== Drosophila melanogaster Uncharacterized protein, isoform A (Dmel\CG5381) ==

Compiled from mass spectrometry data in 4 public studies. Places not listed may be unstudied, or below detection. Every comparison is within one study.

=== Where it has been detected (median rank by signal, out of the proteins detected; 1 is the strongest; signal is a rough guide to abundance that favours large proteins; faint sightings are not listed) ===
- prepupa  rank 1300 of 6900 (1 study)
- larva  rank 2000 of 5100 (2 studies, 1200 to 2900)
- testis  rank 3400 of 5700 (1 study)

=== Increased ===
- salm knockdown vs wild type — indirect flight muscles of adult Drosophila melanogaster — 2.1× (n=2)

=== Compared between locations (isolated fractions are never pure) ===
- jump muscle vs flight muscle — Drosophila melanogaster — 1.8× higher (n=2)